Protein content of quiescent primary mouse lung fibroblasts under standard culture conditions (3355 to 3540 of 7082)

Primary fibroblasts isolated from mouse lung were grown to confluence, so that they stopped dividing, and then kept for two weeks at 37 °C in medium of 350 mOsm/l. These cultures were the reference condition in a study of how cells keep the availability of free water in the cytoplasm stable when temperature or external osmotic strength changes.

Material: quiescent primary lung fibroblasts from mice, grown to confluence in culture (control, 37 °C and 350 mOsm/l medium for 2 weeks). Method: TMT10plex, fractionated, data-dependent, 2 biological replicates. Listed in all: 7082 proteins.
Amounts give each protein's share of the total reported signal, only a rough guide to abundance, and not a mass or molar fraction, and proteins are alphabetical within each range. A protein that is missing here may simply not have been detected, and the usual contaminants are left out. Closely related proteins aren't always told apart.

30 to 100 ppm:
{"gene": "Abca3", "protein_id": "Q8R420", "description": "Phospholipid-transporting ATPase ABCA3"}
{"gene": "Abcd4", "protein_id": "O89016", "description": "Lysosomal cobalamin transporter ABCD4"}
{"gene": "Ablim1", "protein_id": "Q8K4G5", "description": "Actin-binding LIM protein 1"}
{"gene": "Acp2", "protein_id": "P24638", "description": "Lysosomal acid phosphatase"}
{"gene": "Aftph", "protein_id": "Q80WT5", "description": "Aftiphilin"}
{"gene": "Ahsa2", "protein_id": "Q8N9S3", "description": "Activator of 90 kDa heat shock protein ATPase homolog 2"}
{"gene": "Akap8", "protein_id": "Q9DBR0", "description": "A-kinase anchor protein 8"}
{"gene": "Aqr", "protein_id": "Q8CFQ3", "description": "RNA helicase aquarius"}
{"gene": "Arap1", "protein_id": "Q4LDD4", "description": "Arf-GAP with Rho-GAP domain, ANK repeat and PH domain-containing protein 1"}
{"gene": "Arhgap12", "protein_id": "Q8C0D4", "description": "Rho GTPase-activating protein 12"}
{"gene": "Arhgap18", "protein_id": "Q8K0Q5", "description": "Rho GTPase-activating protein 18"}
{"gene": "Arvcf", "protein_id": "P98203", "description": "Splicing regulator ARVCF"}
{"gene": "Atg5", "protein_id": "Q99J83", "description": "Autophagy protein 5"}
{"gene": "Atp5if1", "protein_id": "O35143", "description": "ATPase inhibitor, mitochondrial"}
{"gene": "Becn1", "protein_id": "O88597", "description": "Beclin-1"}
{"gene": "Bet1", "protein_id": "O35623", "description": "BET1 homolog"}
{"gene": "Bloc1s2", "protein_id": "Q9CWG9", "description": "Biogenesis of lysosome-related organelles complex 1 subunit 2"}
{"gene": "Bmp2k", "protein_id": "Q91Z96", "description": "BMP-2-inducible protein kinase"}
{"gene": "Bri3bp", "protein_id": "Q8BXV2", "description": "BRI3-binding protein"}
{"gene": "Ca9", "protein_id": "Q8VHB5", "description": "Carbonic anhydrase 9"}
{"gene": "Cdc23", "protein_id": "Q8BGZ4", "description": "Cell division cycle protein 23 homolog"}
{"gene": "Cdk13", "protein_id": "Q69ZA1", "description": "Cyclin-dependent kinase 13"}
{"gene": "Cdk16", "protein_id": "Q04735", "description": "Cyclin-dependent kinase 16"}
{"gene": "Cdk2", "protein_id": "P97377", "description": "Cyclin-dependent kinase 2"}
{"gene": "Cers5", "protein_id": "Q9D6K9", "description": "Ceramide synthase 5"}
{"gene": "Chchd2", "protein_id": "Q9D1L0", "description": "Coiled-coil-helix-coiled-coil-helix domain-containing protein 2"}
{"gene": "Chmp1b1", "protein_id": "Q99LU0", "description": "Charged multivesicular body protein 1B1"}
{"gene": "Cluh", "protein_id": "Q5SW19", "description": "Clustered mitochondria protein homolog"}
{"gene": "Cnot11", "protein_id": "Q9CWN7", "description": "CCR4-NOT transcription complex subunit 11"}
{"gene": "Cnot7", "protein_id": "Q60809", "description": "CCR4-NOT transcription complex subunit 7"}
{"gene": "Cops7a", "protein_id": "Q9CZ04", "description": "COP9 signalosome complex subunit 7a"}
{"gene": "Cpne2", "protein_id": "P59108", "description": "Copine-2"}
{"gene": "Cpsf4", "protein_id": "Q8BQZ5", "description": "Cleavage and polyadenylation specificity factor subunit 4"}
{"gene": "Cpsf7", "protein_id": "Q8BTV2", "description": "Cleavage and polyadenylation specificity factor subunit 7"}
{"gene": "Crocc", "protein_id": "Q8CJ40", "description": "Rootletin"}
{"gene": "Cstf1", "protein_id": "Q99LC2", "description": "Cleavage stimulation factor subunit 1"}
{"gene": "Cwc22", "protein_id": "Q8C5N3", "description": "Pre-mRNA-splicing factor CWC22 homolog"}
{"gene": "Cyld", "protein_id": "Q80TQ2", "description": "Ubiquitin carboxyl-terminal hydrolase CYLD"}
{"gene": "Dab2ip", "protein_id": "Q3UHC7", "description": "Disabled homolog 2-interacting protein"}
{"gene": "Dcaf1", "protein_id": "Q80TR8", "description": "DDB1- and CUL4-associated factor 1"}
{"gene": "Ddx47", "protein_id": "Q9CWX9", "description": "Probable ATP-dependent RNA helicase DDX47"}
{"gene": "Dennd4a", "protein_id": "E9Q8V6", "description": "DENN domain containing 4A"}
{"gene": "Dhx16", "protein_id": "G3X8X0", "description": "Pre-mRNA-splicing factor ATP-dependent RNA helicase DHX16"}
{"gene": "Diaph2", "protein_id": "O70566", "description": "Protein diaphanous homolog 2"}
{"gene": "Dido1", "protein_id": "Q8C9B9", "description": "Death-inducer obliterator 1"}
{"gene": "Dipk1a", "protein_id": "Q9D6I7", "description": "Divergent protein kinase domain 1A"}
{"gene": "Eaf1", "protein_id": "Q9D4C5", "description": "ELL-associated factor 1"}
{"gene": "Efnb1", "protein_id": "P52795", "description": "Ephrin-B1"}
{"gene": "Eif2ak2", "protein_id": "Q03963", "description": "Interferon-induced, double-stranded RNA-activated protein kinase"}
{"gene": "Eif2ak4", "protein_id": "Q9QZ05", "description": "eIF-2-alpha kinase GCN2"}
{"gene": "Eif2b2", "protein_id": "Q99LD9", "description": "Translation initiation factor eIF2B subunit beta"}
{"gene": "Exog", "protein_id": "Q8C163", "description": "Nuclease EXOG, mitochondrial"}
{"gene": "Fads3", "protein_id": "Q9JJE7", "description": "Fatty acid desaturase 3"}
{"gene": "Fer", "protein_id": "P70451", "description": "Tyrosine-protein kinase Fer"}
{"gene": "Fmo2", "protein_id": "Q8K2I3", "description": "Dimethylaniline monooxygenase [N-oxide-forming] 2"}
{"gene": "Fnbp4", "protein_id": "Q6ZQ03", "description": "Formin-binding protein 4"}
{"gene": "Fosl1", "protein_id": "P48755", "description": "Fos-related antigen 1"}
{"gene": "Frmd8", "protein_id": "Q3UFK8", "description": "FERM domain-containing protein 8"}
{"gene": "Fzd7", "protein_id": "Q61090", "description": "Frizzled-7"}
{"gene": "Gfer", "protein_id": "P56213", "description": "FAD-linked sulfhydryl oxidase ALR"}
{"gene": "Gga3", "protein_id": "Q8BMI3", "description": "ADP-ribosylation factor-binding protein GGA3"}
{"gene": "Ggps1", "protein_id": "Q9WTN0", "description": "Geranylgeranyl pyrophosphate synthase"}
{"gene": "Glt8d1", "protein_id": "Q6NSU3", "description": "Glycosyltransferase 8 domain-containing protein 1"}
{"gene": "Gmpr2", "protein_id": "Q99L27", "description": "GMP reductase 2"}
{"gene": "Gna13", "protein_id": "P27601", "description": "Guanine nucleotide-binding protein subunit alpha-13"}
{"gene": "Gnpda1", "protein_id": "O88958", "description": "Glucosamine-6-phosphate deaminase 1"}
{"gene": "Golm1", "protein_id": "Q91XA2", "description": "Golgi membrane protein 1"}
{"gene": "Grk2", "protein_id": "Q99MK8", "description": "Beta-adrenergic receptor kinase 1"}
{"gene": "Gtf2e2", "protein_id": "Q9D902", "description": "General transcription factor IIE subunit 2"}
{"gene": "Gxylt1", "protein_id": "Q3UHH8", "description": "Glucoside xylosyltransferase 1"}
{"gene": "Hebp1", "protein_id": "Q9R257", "description": "Heme-binding protein 1"}
{"gene": "Hikeshi", "protein_id": "Q9DD02", "description": "Protein Hikeshi"}
{"gene": "Igfbp3", "protein_id": "P47878", "description": "Insulin-like growth factor-binding protein 3"}
{"gene": "Inpp5k", "protein_id": "Q8C5L6", "description": "Inositol polyphosphate 5-phosphatase K"}
{"gene": "Kbtbd11", "protein_id": "Q8BNW9", "description": "Kelch repeat and BTB domain-containing protein 11"}
{"gene": "Krr1", "protein_id": "Q8BGA5", "description": "KRR1 small subunit processome component homolog"}
{"gene": "Lclat1", "protein_id": "Q3UN02", "description": "Lysocardiolipin acyltransferase 1"}
{"gene": "Lrrc20", "protein_id": "Q8CI70", "description": "Leucine-rich repeat-containing protein 20"}
{"gene": "Lsm4", "protein_id": "Q9QXA5", "description": "U6 snRNA-associated Sm-like protein LSm4"}
{"gene": "Lyplal1", "protein_id": "Q3UFF7", "description": "Lysophospholipase-like protein 1"}
{"gene": "Mad2l1", "protein_id": "Q9Z1B5", "description": "Mitotic spindle assembly checkpoint protein MAD2A"}
{"gene": "Marcks", "protein_id": "P26645", "description": "Myristoylated alanine-rich C-kinase substrate"}
{"gene": "Mcmbp", "protein_id": "Q8R3C0", "description": "Mini-chromosome maintenance complex-binding protein"}
{"gene": "Mipep", "protein_id": "A6H611", "description": "Mitochondrial intermediate peptidase"}
{"gene": "Mki67", "protein_id": "E9PVX6", "description": "Proliferation marker protein Ki-67"}
{"gene": "Mpdz", "protein_id": "Q8VBX6", "description": "Multiple PDZ domain protein"}
{"gene": "Mre11", "protein_id": "Q61216", "description": "Double-strand break repair protein MRE11"}
{"gene": "Mrpl12", "protein_id": "Q9DB15", "description": "Large ribosomal subunit protein bL12m"}
{"gene": "Mrpl46", "protein_id": "Q9EQI8", "description": "Large ribosomal subunit protein mL46"}
{"gene": "Mrpl49", "protein_id": "Q9CQ40", "description": "Large ribosomal subunit protein mL49"}
{"gene": "Mrps31", "protein_id": "Q61733", "description": "Small ribosomal subunit protein mS31"}
{"gene": "Mrtfa", "protein_id": "Q8K4J6", "description": "Myocardin-related transcription factor A"}
{"gene": "Msi1", "protein_id": "Q61474", "description": "RNA-binding protein Musashi homolog 1"}
{"gene": "Mtmr6", "protein_id": "Q8VE11", "description": "Phosphatidylinositol-3,5-bisphosphate 3-phosphatase MTMR6"}
{"gene": "Mvd", "protein_id": "Q99JF5", "description": "Diphosphomevalonate decarboxylase"}
{"gene": "Nadk2", "protein_id": "Q8C5H8", "description": "NAD kinase 2, mitochondrial"}
{"gene": "Ncbp3", "protein_id": "Q8BZR9", "description": "Nuclear cap-binding protein subunit 3"}
{"gene": "Nck2", "protein_id": "O55033", "description": "Cytoplasmic protein NCK2"}
{"gene": "Ncor1", "protein_id": "Q60974", "description": "Nuclear receptor corepressor 1"}
{"gene": "Ndufa7", "protein_id": "Q9Z1P6", "description": "NADH dehydrogenase [ubiquinone] 1 alpha subcomplex subunit 7"}
{"gene": "Nol8", "protein_id": "Q3UHX0", "description": "Nucleolar protein 8"}
{"gene": "Nop14", "protein_id": "Q8R3N1", "description": "Nucleolar protein 14"}
{"gene": "Nradd", "protein_id": "Q8CJ26", "description": "Death domain-containing membrane protein NRADD"}
{"gene": "Nsun6", "protein_id": "Q7TS68", "description": "tRNA (cytosine(72)-C(5))-methyltransferase NSUN6"}
{"gene": "Otud7b", "protein_id": "B2RUR8", "description": "OTU domain-containing protein 7B"}
{"gene": "Parg", "protein_id": "O88622", "description": "Poly(ADP-ribose) glycohydrolase"}
{"gene": "Patl1", "protein_id": "Q3TC46", "description": "Protein PAT1 homolog 1"}
{"gene": "Pcdhgc3", "protein_id": "Q91XX1", "description": "Protocadherin gamma-C3"}
{"gene": "Pde6d", "protein_id": "O55057", "description": "Retinal rod rhodopsin-sensitive cGMP 3',5'-cyclic phosphodiesterase subunit delta"}
{"gene": "Phf5a", "protein_id": "P83870", "description": "PHD finger-like domain-containing protein 5A"}
{"gene": "Phkb", "protein_id": "Q7TSH2", "description": "Phosphorylase b kinase regulatory subunit beta"}
{"gene": "Phyhd1", "protein_id": "Q9DB26", "description": "Phytanoyl-CoA dioxygenase domain-containing protein 1"}
{"gene": "Pip5k1a", "protein_id": "P70182", "description": "Phosphatidylinositol 4-phosphate 5-kinase type-1 alpha"}
{"gene": "Pkn1", "protein_id": "P70268", "description": "Serine/threonine-protein kinase N1"}
{"gene": "Pon3", "protein_id": "Q62087", "description": "Serum paraoxonase/lactonase 3"}
{"gene": "Ppcs", "protein_id": "Q8VDG5", "description": "Phosphopantothenate--cysteine ligase"}
{"gene": "Prepl", "protein_id": "Q8C167", "description": "Prolyl endopeptidase-like"}
{"gene": "Prkra", "protein_id": "Q9WTX2", "description": "Interferon-inducible double-stranded RNA-dependent protein kinase activator A"}
{"gene": "Prxl2b", "protein_id": "Q9DB60", "description": "Prostamide/prostaglandin F synthase"}
{"gene": "Ptpra", "protein_id": "P18052", "description": "Receptor-type tyrosine-protein phosphatase alpha"}
{"gene": "Pwp1", "protein_id": "Q99LL5", "description": "Periodic tryptophan protein 1 homolog"}
{"gene": "Q6PIU9", "protein_id": "Q6PIU9", "description": "Uncharacterized protein FLJ45252 homolog"}
{"gene": "R3hdm1", "protein_id": "B9EHE8", "description": "R3hdm1 protein"}
{"gene": "Rab32", "protein_id": "Q9CZE3", "description": "Ras-related protein Rab-32"}
{"gene": "Rala", "protein_id": "P63321", "description": "Ras-related protein Ral-A"}
{"gene": "Rbsn", "protein_id": "Q80Y56", "description": "Rabenosyn-5"}
{"gene": "Renbp", "protein_id": "P82343", "description": "N-acylglucosamine 2-epimerase"}
{"gene": "Reps1", "protein_id": "O54916", "description": "RalBP1-associated Eps domain-containing protein 1"}
{"gene": "Rhbdf1", "protein_id": "Q6PIX5", "description": "Inactive rhomboid protein 1"}
{"gene": "Ripk2", "protein_id": "P58801", "description": "Receptor-interacting serine/threonine-protein kinase 2"}
{"gene": "Rmc1", "protein_id": "Q8VC42", "description": "Regulator of MON1-CCZ1 complex"}
{"gene": "Rnf126", "protein_id": "Q91YL2", "description": "E3 ubiquitin-protein ligase RNF126"}
{"gene": "Rpl13", "protein_id": "P47963", "description": "Large ribosomal subunit protein eL13"}
{"gene": "Rpl19", "protein_id": "P84099", "description": "Large ribosomal subunit protein eL19"}
{"gene": "Rpl27a", "protein_id": "P14115", "description": "Large ribosomal subunit protein uL15"}
{"gene": "Rpl37a", "protein_id": "P61514", "description": "Large ribosomal subunit protein eL43"}
{"gene": "Rps6ka4", "protein_id": "Q9Z2B9", "description": "Ribosomal protein S6 kinase alpha-4"}
{"gene": "Rwdd1", "protein_id": "Q9CQK7", "description": "RWD domain-containing protein 1"}
{"gene": "Samd4a", "protein_id": "Q8CBY1", "description": "Protein Smaug homolog 1"}
{"gene": "Sdcbp", "protein_id": "O08992", "description": "Syntenin-1"}
{"gene": "Sh3d19", "protein_id": "Q91X43", "description": "SH3 domain-containing protein 19"}
{"gene": "Spag7", "protein_id": "Q7TNE3", "description": "Sperm-associated antigen 7"}
{"gene": "Srsf4", "protein_id": "Q8VE97", "description": "Serine/arginine-rich splicing factor 4"}
{"gene": "Ssh3", "protein_id": "Q8K330", "description": "Protein phosphatase Slingshot homolog 3"}
{"gene": "Stat5a", "protein_id": "P42230", "description": "Signal transducer and activator of transcription 5A"}
{"gene": "Stk10", "protein_id": "O55098", "description": "Serine/threonine-protein kinase 10"}
{"gene": "Stt3b", "protein_id": "Q3TDQ1", "description": "Dolichyl-diphosphooligosaccharide--protein glycosyltransferase subunit STT3B"}
{"gene": "Stx6", "protein_id": "Q9JKK1", "description": "Syntaxin-6"}
{"gene": "Sugp1", "protein_id": "Q8CH02", "description": "SURP and G-patch domain-containing protein 1"}
{"gene": "Syne3", "protein_id": "Q4FZC9", "description": "Nesprin-3"}
{"gene": "Synj1", "protein_id": "Q8CHC4", "description": "Synaptojanin-1"}
{"gene": "Taf10", "protein_id": "Q8K0H5", "description": "Transcription initiation factor TFIID subunit 10"}
{"gene": "Taf15", "protein_id": "Q3TLE4", "description": "TATA-binding protein-associated factor 2N"}
{"gene": "Tap2", "protein_id": "P36371", "description": "Antigen peptide transporter 2"}
{"gene": "Tapbp", "protein_id": "Q9R233", "description": "Tapasin"}
{"gene": "Tfcp2", "protein_id": "Q9ERA0", "description": "Alpha-globin transcription factor CP2"}
{"gene": "Thoc5", "protein_id": "Q8BKT7", "description": "THO complex subunit 5 homolog"}
{"gene": "Thoc6", "protein_id": "Q5U4D9", "description": "THO complex subunit 6 homolog"}
{"gene": "Tmem30a", "protein_id": "Q8VEK0", "description": "Cell cycle control protein 50A"}
{"gene": "Tmx4", "protein_id": "Q8C0L0", "description": "Thioredoxin-related transmembrane protein 4"}
{"gene": "Tnfaip8", "protein_id": "Q921Z5", "description": "Tumor necrosis factor alpha-induced protein 8"}
{"gene": "Tnfrsf23", "protein_id": "Q9ER63", "description": "Tumor necrosis factor receptor superfamily member 23"}
{"gene": "Tom1", "protein_id": "O88746", "description": "Target of Myb1 membrane trafficking protein"}
{"gene": "Tomm40", "protein_id": "Q9QYA2", "description": "Mitochondrial import receptor subunit TOM40 homolog"}
{"gene": "Tp53rkb", "protein_id": "Q99PW4", "description": "EKC/KEOPS complex subunit Tp53rkb"}
{"gene": "Trabd", "protein_id": "Q99JY4", "description": "TraB domain-containing protein"}
{"gene": "Trappc10", "protein_id": "Q3TLI0", "description": "Trafficking protein particle complex subunit 10"}
{"gene": "Trir", "protein_id": "Q9D735", "description": "Telomerase RNA component interacting RNase"}
{"gene": "Tsc22d2", "protein_id": "E9Q7M2", "description": "TSC22 domain family protein 2"}
{"gene": "Uap1", "protein_id": "Q91YN5", "description": "UDP-N-acetylhexosamine pyrophosphorylase"}
{"gene": "Ube2g1", "protein_id": "P62254", "description": "Ubiquitin-conjugating enzyme E2 G1"}
{"gene": "Ube2j1", "protein_id": "Q9JJZ4", "description": "Ubiquitin-conjugating enzyme E2 J1"}
{"gene": "Uprt", "protein_id": "B1AVZ0", "description": "Uracil phosphoribosyltransferase homolog"}
{"gene": "Utp15", "protein_id": "Q8C7V3", "description": "U3 small nucleolar RNA-associated protein 15 homolog"}
{"gene": "Utp18", "protein_id": "Q5SSI6", "description": "U3 small nucleolar RNA-associated protein 18 homolog"}
{"gene": "Vasn", "protein_id": "Q9CZT5", "description": "Vasorin"}
{"gene": "Vipas39", "protein_id": "Q8BGQ1", "description": "Spermatogenesis-defective protein 39 homolog"}
{"gene": "Vps18", "protein_id": "Q8R307", "description": "Vacuolar protein sorting-associated protein 18 homolog"}
{"gene": "Vps37b", "protein_id": "Q8R0J7", "description": "Vacuolar protein sorting-associated protein 37B"}
{"gene": "Washc3", "protein_id": "Q9CR27", "description": "WASH complex subunit 3"}
{"gene": "Wdr3", "protein_id": "Q8BHB4", "description": "WD repeat-containing protein 3"}
{"gene": "Wdr45b", "protein_id": "Q9CR39", "description": "WD repeat domain phosphoinositide-interacting protein 3"}
{"gene": "Wiz", "protein_id": "O88286", "description": "Protein Wiz"}
{"gene": "Zc3hc1", "protein_id": "Q80YV2", "description": "Zinc finger C3HC-type protein 1"}
{"gene": "Zfp36l1", "protein_id": "P23950", "description": "mRNA decay activator protein ZFP36L1"}
{"gene": "Zfp36l2", "protein_id": "P23949", "description": "mRNA decay activator protein ZFP36L2"}